**Cytochrome P450 family 27 subfamily A member 1 (CYP27A1) in Bos taurus**

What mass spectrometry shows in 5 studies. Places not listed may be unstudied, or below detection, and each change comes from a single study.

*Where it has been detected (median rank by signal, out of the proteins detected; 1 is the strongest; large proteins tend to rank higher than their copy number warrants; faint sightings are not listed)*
  granulosa cells	rank 1600 of 4100 (1 study)
  kidney	rank 2500 of 5200 (1 study)
  myoblasts	rank 3000 of 4800 (1 study)
  testis	rank 3100 of 4400 (1 study)

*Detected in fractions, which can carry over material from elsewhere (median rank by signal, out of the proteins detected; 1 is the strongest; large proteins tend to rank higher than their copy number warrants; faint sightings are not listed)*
  heart, mitochondria	rank 750 of 3500 (1 study)